**Protein content of parental human K562 leukaemia cells (rows 1–262 of 8149)**

K562 is a human chronic myeloid leukaemia cell line grown in suspension, with erythroid and megakaryocytic features. This parental line was the starting point for isogenic derivatives carrying knock-in mutations in the splicing factor SF3B1. Those hotspot mutations alter branch-point selection and are linked to sensitivity to PARP inhibitors. Whole-cell proteins were labelled with TMT isobaric tags and quantified at the MS3 level.

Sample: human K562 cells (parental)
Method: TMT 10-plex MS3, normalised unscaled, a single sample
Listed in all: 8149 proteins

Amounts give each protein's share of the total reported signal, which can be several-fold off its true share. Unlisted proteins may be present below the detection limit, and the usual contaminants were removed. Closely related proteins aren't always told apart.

| rank | symbol | accession | description | share (%) |
| --- | --- | --- | --- | --- |
| 1 | HSP90AB1 | P08238 | Heat shock protein HSP 90-beta | 0.46 |
| 2 | PRKDC | P78527 | DNA-dependent protein kinase catalytic subunit | 0.39 |
| 3 | HSPA8 | P11142 | Heat shock cognate 71 kDa protein | 0.29 |
| 4 | DYNC1H1 | Q14204 | Cytoplasmic dynein 1 heavy chain 1 | 0.28 |
| 5 | ENO1 | P06733 | Alpha-enolase | 0.28 |
| 6 | ACTB | P60709 | Actin, cytoplasmic 1 | 0.27 |
| 7 | ANXA1 | P04083 | Annexin A1 | 0.26 |
| 8 | FLNC | Q14315 | Filamin-C | 0.25 |
| 9 | HSPD1 | P10809 | 60 kDa heat shock protein, mitochondrial | 0.25 |
| 10 | AHNAK | Q09666 | Neuroblast differentiation-associated protein AHNAK | 0.24 |
| 11 | TLN1 | Q9Y490 | Talin-1 | 0.24 |
| 12 | VCL | P18206 | Vinculin | 0.23 |
| 13 | FASN | P49327 | Fatty acid synthase | 0.23 |
| 14 | TUBB | P07437 | Tubulin beta chain | 0.22 |
| 15 | HSPA9 | P38646 | Stress-70 protein, mitochondrial | 0.22 |
| 16 | HSPA1A | P0DMV8 | Heat shock 70 kDa protein 1A | 0.22 |
| 17 | VIM | P08670 | Vimentin | 0.22 |
| 18 | NPM1 | P06748 | Nucleophosmin | 0.21 |
| 19 | SSB | P05455 | Lupus La protein | 0.21 |
| 20 | EPRS | GENCDS_ENST00000366923.7 | glutamyl-prolyl-tRNA synthetase | 0.21 |
| 21 | CLTC | Q00610 | Clathrin heavy chain 1 | 0.2 |
| 22 | LRPPRC | P42704 | Leucine-rich PPR motif-containing protein, mitochondrial | 0.19 |
| 23 | HSPA4 | P34932 | Heat shock 70 kDa protein 4 | 0.19 |
| 24 | LMNA | P02545 | Prelamin-A/C | 0.19 |
| 25 | EEF2 | P13639 | Elongation factor 2 | 0.19 |
| 26 | HSP90AA1 | P07900 | Heat shock protein HSP 90-alpha | 0.18 |
| 27 | TUBA1A | Q71U36 | Tubulin alpha-1A chain | 0.18 |
| 28 | MYH9 | P35579 | Myosin-9 | 0.17 |
| 29 | RANBP2 | P49792 | E3 SUMO-protein ligase RanBP2 | 0.17 |
| 30 | FLNA | P21333 | Filamin-A | 0.17 |
| 31 | STIP1 | P31948 | Stress-induced-phosphoprotein 1 | 0.17 |
| 32 | ACTN4 | O43707 | Alpha-actinin-4 | 0.17 |
| 33 | HNRNPU | Q00839 | Heterogeneous nuclear ribonucleoprotein U | 0.17 |
| 34 | TPR | P12270 | Nucleoprotein TPR | 0.17 |
| 35 | MSN | P26038 | Moesin | 0.17 |
| 36 | HSPA5 | P11021 | Endoplasmic reticulum chaperone BiP | 0.16 |
| 37 | NCL | P19338 | Nucleolin | 0.16 |
| 38 | CCT8 | P50990 | T-complex protein 1 subunit theta | 0.16 |
| 39 | GAPDH | P04406 | Glyceraldehyde-3-phosphate dehydrogenase | 0.16 |
| 40 | GSTP1 | P09211 | Glutathione S-transferase P | 0.15 |
| 41 | AARS | GENCDS_ENST00000261772.12 | alanyl-tRNA synthetase | 0.15 |
| 42 | HSP90B1 | P14625 | Endoplasmin | 0.15 |
| 43 | GCN1 | Q92616 | Stalled ribosome sensor GCN1 | 0.15 |
| 44 | P4HB | P07237 | Protein disulfide-isomerase | 0.15 |
| 45 | HNRNPM | P52272 | Heterogeneous nuclear ribonucleoprotein M | 0.14 |
| 46 | MKI67 | P46013 | Proliferation marker protein Ki-67 | 0.14 |
| 47 | ALDOA | P04075 | Fructose-bisphosphate aldolase A | 0.14 |
| 48 | CCT3 | P49368 | T-complex protein 1 subunit gamma | 0.14 |
| 49 | CLIC1 | O00299 | Chloride intracellular channel protein 1 | 0.14 |
| 50 | SNRNP200 | O75643 | U5 small nuclear ribonucleoprotein 200 kDa helicase | 0.14 |
| 51 | DDX21 | Q9NR30 | Nucleolar RNA helicase 2 | 0.14 |
| 52 | PARP1 | P09874 | Poly [ADP-ribose] polymerase 1 | 0.14 |
| 53 | CCT7 | Q99832 | T-complex protein 1 subunit eta | 0.14 |
| 54 | UBR4 | Q5T4S7 | E3 ubiquitin-protein ligase UBR4 | 0.14 |
| 55 | NASP | P49321 | Nuclear autoantigenic sperm protein | 0.14 |
| 56 | PRPF8 | Q6P2Q9 | Pre-mRNA-processing-splicing factor 8 | 0.13 |
| 57 | MDH2 | P40926 | Malate dehydrogenase, mitochondrial | 0.13 |
| 58 | TCP1 | P17987 | T-complex protein 1 subunit alpha | 0.13 |
| 59 | CCT5 | P48643 | T-complex protein 1 subunit epsilon | 0.13 |
| 60 | LCP1 | P13796 | Plastin-2 | 0.13 |
| 61 | DIAPH1 | O60610 | Protein diaphanous homolog 1 | 0.13 |
| 62 | MAP4 | P27816 | Microtubule-associated protein 4 | 0.13 |
| 63 | MYH10 | P35580 | Myosin-10 | 0.12 |
| 64 | CKAP5 | Q14008 | Cytoskeleton-associated protein 5 | 0.12 |
| 65 | PA2G4 | Q9UQ80 | Proliferation-associated protein 2G4 | 0.12 |
| 66 | LARS | GENCDS_ENST00000394434.6 | leucyl-tRNA synthetase | 0.12 |
| 67 | HNRNPK | P61978 | Heterogeneous nuclear ribonucleoprotein K | 0.12 |
| 68 | CCT2 | P78371 | T-complex protein 1 subunit beta | 0.12 |
| 69 | YARS | GENCDS_ENST00000373477.8 | tyrosyl-tRNA synthetase | 0.12 |
| 70 | SND1 | Q7KZF4 | Staphylococcal nuclease domain-containing protein 1 | 0.12 |
| 71 | HNRNPC | P07910 | Heterogeneous nuclear ribonucleoproteins C1/C2 | 0.12 |
| 72 | PGD | P52209 | 6-phosphogluconate dehydrogenase, decarboxylating | 0.12 |
| 73 | HYOU1 | Q9Y4L1 | Hypoxia up-regulated protein 1 | 0.12 |
| 74 | HNRNPA2B1 | P22626 | Heterogeneous nuclear ribonucleoproteins A2/B1 | 0.12 |
| 75 | FKBP4 | Q02790 | Peptidyl-prolyl cis-trans isomerase FKBP4 | 0.12 |
| 76 | TOP2A | P11388 | DNA topoisomerase 2-alpha | 0.12 |
| 77 | YWHAE | P62258 | 14-3-3 protein epsilon | 0.12 |
| 78 | PGK1 | P00558 | Phosphoglycerate kinase 1 | 0.11 |
| 79 | MAP1B | P46821 | Microtubule-associated protein 1B | 0.11 |
| 80 | DHX9 | Q08211 | ATP-dependent RNA helicase A | 0.11 |
| 81 | VCP | P55072 | Transitional endoplasmic reticulum ATPase | 0.11 |
| 82 | PDIA4 | P13667 | Protein disulfide-isomerase A4 | 0.11 |
| 83 | GART | P22102 | Trifunctional purine biosynthetic protein adenosine-3 | 0.11 |
| 84 | RAD50 | Q92878 | DNA repair protein RAD50 | 0.11 |
| 85 | CCT6A | P40227 | T-complex protein 1 subunit zeta | 0.11 |
| 86 | SPTA1 | P02549 | Spectrin alpha chain, erythrocytic 1 | 0.11 |
| 87 | CCT4 | P50991 | T-complex protein 1 subunit delta | 0.11 |
| 88 | PDCD6IP | Q8WUM4 | Programmed cell death 6-interacting protein | 0.11 |
| 89 | IQGAP1 | P46940 | Ras GTPase-activating-like protein IQGAP1 | 0.11 |
| 90 | PRDX6 | P30041 | Peroxiredoxin-6 | 0.1 |
| 91 | PKM | P14618 | Pyruvate kinase PKM | 0.1 |
| 92 | FSCN1 | Q16658 | Fascin | 0.1 |
| 93 | IGF2R | P11717 | Cation-independent mannose-6-phosphate receptor | 0.1 |
| 94 | LMNB1 | P20700 | Lamin-B1 | 0.1 |
| 95 | WARS | GENCDS_ENST00000355338.6 | tryptophanyl-tRNA synthetase | 0.1 |
| 96 | NUDC | Q9Y266 | Nuclear migration protein nudC | 0.1 |
| 97 | HADHA | P40939 | Trifunctional enzyme subunit alpha, mitochondrial | 0.1 |
| 98 | TALDO1 | P37837 | Transaldolase | 0.1 |
| 99 | YWHAZ | P63104 | 14-3-3 protein zeta/delta | 0.1 |
| 100 | RRBP1 | Q9P2E9 | Ribosome-binding protein 1 | 0.1 |
| 101 | SMC1A | Q14683 | Structural maintenance of chromosomes protein 1A | 0.099 |
| 102 | IARS | GENCDS_ENST00000375643.7 | isoleucyl-tRNA synthetase | 0.099 |
| 103 | RANBP1 | P43487 | Ran-specific GTPase-activating protein | 0.099 |
| 104 | HSPA4L | O95757 | Heat shock 70 kDa protein 4L | 0.098 |
| 105 | KRT18 | P05783 | Keratin, type I cytoskeletal 18 | 0.098 |
| 106 | MDN1 | Q9NU22 | Midasin | 0.097 |
| 107 | STMN1 | P16949 | Stathmin | 0.097 |
| 108 | ATIC | P31939 | Bifunctional purine biosynthesis protein ATIC | 0.096 |
| 109 | CHD4 | Q14839 | Chromodomain-helicase-DNA-binding protein 4 | 0.096 |
| 110 | CANX | P27824 | Calnexin | 0.094 |
| 111 | EIF5B | O60841 | Eukaryotic translation initiation factor 5B | 0.094 |
| 112 | TARS | GENCDS_ENST00000265112.7 | threonyl-tRNA synthetase | 0.093 |
| 113 | FLNB | O75369 | Filamin-B | 0.093 |
| 114 | HIST1H4K | GENCDS_ENST00000611927.1 | histone cluster 1 H4 family member k | 0.093 |
| 115 | GMPS | P49915 | GMP synthase [glutamine-hydrolyzing] | 0.093 |
| 116 | SPTBN1 | Q01082 | Spectrin beta chain, non-erythrocytic 1 | 0.092 |
| 117 | ANXA2 | P07355 | Annexin A2 | 0.092 |
| 118 | CALR | P27797 | Calreticulin | 0.092 |
| 119 | GDI2 | P50395 | Rab GDP dissociation inhibitor beta | 0.092 |
| 120 | XRCC6 | P12956 | X-ray repair cross-complementing protein 6 | 0.091 |
| 121 | TUFM | P49411 | Elongation factor Tu, mitochondrial | 0.091 |
| 122 | SMC3 | Q9UQE7 | Structural maintenance of chromosomes protein 3 | 0.091 |
| 123 | ILF3 | Q12906 | Interleukin enhancer-binding factor 3 | 0.091 |
| 124 | IGF2BP1 | Q9NZI8 | Insulin-like growth factor 2 mRNA-binding protein 1 | 0.09 |
| 125 | KIF5B | P33176 | Kinesin-1 heavy chain | 0.09 |
| 126 | ATP5F1B | P06576 | ATP synthase F(1) complex subunit beta, mitochondrial | 0.09 |
| 127 | HSPH1 | Q92598 | Heat shock protein 105 kDa | 0.09 |
| 128 | TAGLN2 | P37802 | Transgelin-2 | 0.09 |
| 129 | SMCHD1 | A6NHR9 | Structural maintenance of chromosomes flexible hinge domain-containing protein 1 | 0.089 |
| 130 | KTN1 | Q86UP2 | Kinectin | 0.089 |
| 131 | PDIA3 | P30101 | Protein disulfide-isomerase A3 | 0.089 |
| 132 | HNRNPR | O43390 | Heterogeneous nuclear ribonucleoprotein R | 0.088 |
| 133 | TKT | P29401 | Transketolase | 0.087 |
| 134 | VDAC2 | P45880 | Non-selective voltage-gated ion channel VDAC2 | 0.086 |
| 135 | HUWE1 | Q7Z6Z7 | E3 ubiquitin-protein ligase HUWE1 | 0.086 |
| 136 | HNRNPL | P14866 | Heterogeneous nuclear ribonucleoprotein L | 0.086 |
| 137 | USP14 | P54578 | Ubiquitin carboxyl-terminal hydrolase 14 | 0.085 |
| 138 | ATP2A2 | P16615 | Sarcoplasmic/endoplasmic reticulum calcium ATPase 2 | 0.085 |
| 139 | KPNB1 | Q14974 | Importin subunit beta-1 | 0.085 |
| 140 | UBA1 | P22314 | Ubiquitin-like modifier-activating enzyme 1 | 0.085 |
| 141 | KHSRP | Q92945 | Far upstream element-binding protein 2 | 0.084 |
| 142 | SMARCA5 | O60264 | SWI/SNF-related matrix-associated actin-dependent regulator of chromatin subfamily A member 5 | 0.084 |
| 143 | CSE1L | P55060 | Exportin-2 | 0.083 |
| 144 | TOP1 | P11387 | DNA topoisomerase 1 | 0.082 |
| 145 | RPL3 | P39023 | Large ribosomal subunit protein uL3 | 0.082 |
| 146 | ASNS | P08243 | Asparagine synthetase [glutamine-hydrolyzing] | 0.082 |
| 147 | PAICS | P22234 | Bifunctional phosphoribosylaminoimidazole carboxylase/phosphoribosylaminoimidazole succinocarboxamide synthetase | 0.082 |
| 148 | XPO5 | Q9HAV4 | Exportin-5 | 0.081 |
| 149 | DLD | P09622 | Dihydrolipoyl dehydrogenase, mitochondrial | 0.081 |
| 150 | SFPQ | P23246 | Splicing factor, proline- and glutamine-rich | 0.081 |
| 151 | XPO1 | O14980 | Exportin-1 | 0.081 |
| 152 | NAMPT | P43490 | Nicotinamide phosphoribosyltransferase | 0.081 |
| 153 | EIF3A | Q14152 | Eukaryotic translation initiation factor 3 subunit A | 0.08 |
| 154 | TCOF1 | Q13428 | Treacle protein | 0.08 |
| 155 | MATR3 | P43243 | Matrin-3 | 0.08 |
| 156 | PSMD2 | Q13200 | 26S proteasome non-ATPase regulatory subunit 2 | 0.08 |
| 157 | CKB | P12277 | Creatine kinase B-type | 0.079 |
| 158 | CACYBP | Q9HB71 | Calcyclin-binding protein | 0.079 |
| 159 | PPA1 | Q15181 | Inorganic pyrophosphatase | 0.079 |
| 160 | PABPC4 | Q13310 | Polyadenylate-binding protein 4 | 0.079 |
| 161 | EZR | P15311 | Ezrin | 0.079 |
| 162 | MSH6 | P52701 | DNA mismatch repair protein Msh6 | 0.079 |
| 163 | CFL1 | P23528 | Cofilin-1 | 0.078 |
| 164 | SPTAN1 | Q13813 | Spectrin alpha chain, non-erythrocytic 1 | 0.078 |
| 165 | ACACA | Q13085 | Acetyl-CoA carboxylase 1 | 0.078 |
| 166 | LDHB | P07195 | L-lactate dehydrogenase B chain | 0.077 |
| 167 | TRIM28 | Q13263 | Transcription intermediary factor 1-beta | 0.077 |
| 168 | KRT19 | P08727 | Keratin, type I cytoskeletal 19 | 0.077 |
| 169 | PRRC2C | Q9Y520 | Protein PRRC2C | 0.077 |
| 170 | PSMD1 | Q99460 | 26S proteasome non-ATPase regulatory subunit 1 | 0.077 |
| 171 | TPI1 | P60174 | Triosephosphate isomerase | 0.077 |
| 172 | SYNCRIP | O60506 | Heterogeneous nuclear ribonucleoprotein Q | 0.076 |
| 173 | RIF1 | Q5UIP0 | Telomere-associated protein RIF1 | 0.076 |
| 174 | SERBP1 | Q8NC51 | SERPINE1 mRNA-binding protein 1 | 0.076 |
| 175 | HNRNPD | Q14103 | Heterogeneous nuclear ribonucleoprotein D0 | 0.076 |
| 176 | ATP1A1 | P05023 | Sodium/potassium-transporting ATPase subunit alpha-1 | 0.075 |
| 177 | FH | P07954 | Fumarate hydratase, mitochondrial | 0.075 |
| 178 | RARS | GENCDS_ENST00000231572.7 | arginyl-tRNA synthetase | 0.075 |
| 179 | SUPT16H | Q9Y5B9 | FACT complex subunit SPT16 | 0.075 |
| 180 | EEF1G | P26641 | Elongation factor 1-gamma | 0.074 |
| 181 | ALDH1A1 | P00352 | Aldehyde dehydrogenase 1A1 | 0.074 |
| 182 | DDX5 | P17844 | Probable ATP-dependent RNA helicase DDX5 | 0.074 |
| 183 | RSL1D1 | O76021 | Ribosomal L1 domain-containing protein 1 | 0.073 |
| 184 | SMC2 | O95347 | Structural maintenance of chromosomes protein 2 | 0.073 |
| 185 | HNRNPF | P52597 | Heterogeneous nuclear ribonucleoprotein F | 0.073 |
| 186 | G6PD | P11413 | Glucose-6-phosphate 1-dehydrogenase | 0.073 |
| 187 | XRCC5 | P13010 | X-ray repair cross-complementing protein 5 | 0.073 |
| 188 | NOLC1 | Q14978 | Nucleolar and coiled-body phosphoprotein 1 | 0.073 |
| 189 | EIF4A1 | P60842 | Eukaryotic initiation factor 4A-I | 0.072 |
| 190 | RPL4 | P36578 | Large ribosomal subunit protein uL4 | 0.072 |
| 191 | LONP1 | P36776 | Lon protease homolog, mitochondrial | 0.072 |
| 192 | PFN1 | P07737 | Profilin-1 | 0.072 |
| 193 | ACO2 | Q99798 | Aconitate hydratase, mitochondrial | 0.072 |
| 194 | CAND1 | Q86VP6 | Cullin-associated NEDD8-dissociated protein 1 | 0.072 |
| 195 | HIST1H1B | GENCDS_ENST00000331442.4 | histone cluster 1 H1 family member b | 0.071 |
| 196 | UBA6 | A0AVT1 | Ubiquitin-like modifier-activating enzyme 6 | 0.071 |
| 197 | FKBP5 | Q13451 | Peptidyl-prolyl cis-trans isomerase FKBP5 | 0.071 |
| 198 | TRAP1 | Q12931 | Heat shock protein 75 kDa, mitochondrial | 0.071 |
| 199 | SF3B1 | O75533 | Splicing factor 3B subunit 1 | 0.071 |
| 200 | PTBP1 | P26599 | Polypyrimidine tract-binding protein 1 | 0.071 |
| 201 | USO1 | O60763 | General vesicular transport factor p115 | 0.07 |
| 202 | GARS | GENCDS_ENST00000389266.7 | glycyl-tRNA synthetase | 0.07 |
| 203 | SERPINB6 | P35237 | Serpin B6 | 0.07 |
| 204 | PRDX1 | Q06830 | Peroxiredoxin-1 | 0.07 |
| 205 | MCM3 | P25205 | DNA replication licensing factor MCM3 | 0.069 |
| 206 | COPA | P53621 | Coatomer subunit alpha | 0.069 |
| 207 | CAD | P27708 | Multifunctional protein CAD | 0.069 |
| 208 | CORO1C | Q9ULV4 | Coronin-1C | 0.069 |
| 209 | VDAC1 | P21796 | Non-selective voltage-gated ion channel VDAC1 | 0.069 |
| 210 | CALM3 | P0DP25 | Calmodulin-3 | 0.068 |
| 211 | AKAP9 | Q99996 | A-kinase anchor protein 9 | 0.068 |
| 212 | PRPF40A | O75400 | Pre-mRNA-processing factor 40 homolog A | 0.068 |
| 213 | IGF2BP3 | O00425 | Insulin-like growth factor 2 mRNA-binding protein 3 | 0.068 |
| 214 | IPO5 | O00410 | Importin-5 | 0.068 |
| 215 | PDCD11 | Q14690 | Protein RRP5 homolog | 0.068 |
| 216 | DDX1 | Q92499 | ATP-dependent RNA helicase DDX1 | 0.067 |
| 217 | YWHAG | P61981 | 14-3-3 protein gamma | 0.067 |
| 218 | COPB1 | P53618 | Coatomer subunit beta | 0.067 |
| 219 | BAZ1B | Q9UIG0 | Tyrosine-protein kinase BAZ1B | 0.067 |
| 220 | STAT5A | P42229 | Signal transducer and activator of transcription 5A | 0.067 |
| 221 | CALU | O43852 | Calumenin | 0.067 |
| 222 | SF3B3 | Q15393 | Splicing factor 3B subunit 3 | 0.067 |
| 223 | GFPT1 | Q06210 | Glutamine--fructose-6-phosphate aminotransferase [isomerizing] 1 | 0.066 |
| 224 | ABCF1 | Q8NE71 | ATP-binding cassette sub-family F member 1 | 0.066 |
| 225 | RPL5 | P46777 | Large ribosomal subunit protein uL18 | 0.066 |
| 226 | RPL7 | P18124 | Large ribosomal subunit protein uL30 | 0.066 |
| 227 | RACK1 | P63244 | Small ribosomal subunit protein RACK1 | 0.066 |
| 228 | HEATR1 | Q9H583 | HEAT repeat-containing protein 1 | 0.065 |
| 229 | AP2A1 | O95782 | AP-2 complex subunit alpha-1 | 0.065 |
| 230 | MARS | GENCDS_ENST00000262027.9 | methionyl-tRNA synthetase | 0.065 |
| 231 | SMC4 | Q9NTJ3 | Structural maintenance of chromosomes protein 4 | 0.065 |
| 232 | GPI | P06744 | Glucose-6-phosphate isomerase | 0.065 |
| 233 | NSUN2 | Q08J23 | RNA cytosine C(5)-methyltransferase NSUN2 | 0.065 |
| 234 | GANAB | Q14697 | Neutral alpha-glucosidase AB | 0.064 |
| 235 | MCM4 | P33991 | DNA replication licensing factor MCM4 | 0.064 |
| 236 | MCM6 | Q14566 | DNA replication licensing factor MCM6 | 0.064 |
| 237 | NME1-NME2 | GENCDS_ENST00000555572.1 | NME1-NME2 readthrough | 0.064 |
| 238 | PRKCB | P05771 | Protein kinase C beta type | 0.064 |
| 239 | DNMT1 | P26358 | DNA (cytosine-5)-methyltransferase 1 | 0.064 |
| 240 | COPB2 | P35606 | Coatomer subunit beta' | 0.063 |
| 241 | VARS | GENCDS_ENST00000375663.7 | valyl-tRNA synthetase | 0.063 |
| 242 | CUL1 | Q13616 | Cullin-1 | 0.062 |
| 243 | MTREX | P42285 | Exosome RNA helicase MTR4 | 0.062 |
| 244 | EIF3B | P55884 | Eukaryotic translation initiation factor 3 subunit B | 0.062 |
| 245 | ABCE1 | P61221 | ATP-binding cassette sub-family E member 1 | 0.062 |
| 246 | OLA1 | Q9NTK5 | Obg-like ATPase 1 | 0.062 |
| 247 | USP7 | Q93009 | Ubiquitin carboxyl-terminal hydrolase 7 | 0.061 |
| 248 | SF3B2 | Q13435 | Splicing factor 3B subunit 2 | 0.06 |
| 249 | USP15 | Q9Y4E8 | Ubiquitin carboxyl-terminal hydrolase 15 | 0.06 |
| 250 | NUP93 | Q8N1F7 | Nuclear pore complex protein Nup93 | 0.06 |
| 251 | PSMD12 | O00232 | 26S proteasome non-ATPase regulatory subunit 12 | 0.06 |
| 252 | THRAP3 | Q9Y2W1 | Thyroid hormone receptor-associated protein 3 | 0.06 |
| 253 | KARS | GENCDS_ENST00000302445.7 | lysyl-tRNA synthetase | 0.06 |
| 254 | RPS3 | P23396 | Small ribosomal subunit protein uS3 | 0.06 |
| 255 | ECPAS | Q5VYK3 | Proteasome adapter and scaffold protein ECM29 | 0.06 |
| 256 | NAT10 | Q9H0A0 | RNA cytidine acetyltransferase | 0.06 |
| 257 | CAPZB | P47756 | F-actin-capping protein subunit beta | 0.06 |
| 258 | MSH2 | P43246 | DNA mismatch repair protein Msh2 | 0.059 |
| 259 | DDX18 | Q9NVP1 | ATP-dependent RNA helicase DDX18 | 0.059 |
| 260 | SAFB | Q15424 | Scaffold attachment factor B1 | 0.059 |
| 261 | NUP205 | Q92621 | Nuclear pore complex protein Nup205 | 0.059 |
| 262 | USP9X | Q93008 | Ubiquitin carboxyl-terminal hydrolase 9X | 0.059 |

Values are each protein's share of the total signal, not absolute amounts. Chaperones, among them HSP90AB1, HSPA8 and HSPD1, share the top of the list with large scaffolds such as DNA-PKcs (PRKDC), dynein heavy chain and AHNAK. The proliferation marker Ki-67 is readily detected, as expected for a rapidly dividing line.